Peroxiredoxin 2 (PRDX2), Canis lupus

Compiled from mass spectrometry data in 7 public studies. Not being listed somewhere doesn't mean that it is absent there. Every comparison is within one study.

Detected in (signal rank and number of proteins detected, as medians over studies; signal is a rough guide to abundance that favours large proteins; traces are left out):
- endothelial colony-forming cells  no. 99 of 7200 (1 study)
- SI-6 cells (Canis lupus familiaris with Influenza A virus)  no. 120 of 1300 (1 study)
- MDCK cells (Canis lupus familiaris with Influenza A virus)  no. 150 of 1300 (1 study)
- mammary tumor  no. 350 of 2000 (1 study)
- cerebrospinal fluid  no. 380 of 1000 (1 study)

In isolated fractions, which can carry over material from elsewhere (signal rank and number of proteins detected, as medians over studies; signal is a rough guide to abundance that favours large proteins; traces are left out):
- cecum, mucus  no. 120 of 2700 (1 study)
- distal colon, mucus  no. 170 of 3600 (1 study)
- proximal colon, mucus  no. 180 of 3200 (1 study)
- duodenum, mucus  no. 220 of 3300 (1 study)
- jejunum, mucus  no. 280 of 3500 (1 study)
- ileum, mucus  no. 330 of 3100 (1 study)
- dog uterine stromal cells, extracellular vesicles  no. 470 of 2200 (1 study)
- cerebrospinal fluid, extracellular vesicles  no. 370 of 1300 (1 study)

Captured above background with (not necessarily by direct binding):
- Pals1-APEX2-EGFP with H2O2 (0 min) vs no-peroxide control, in streptavidin pull-downs of APEX2 proximity-labelled proteins from MDCK-II cells: 5.7× (n=3)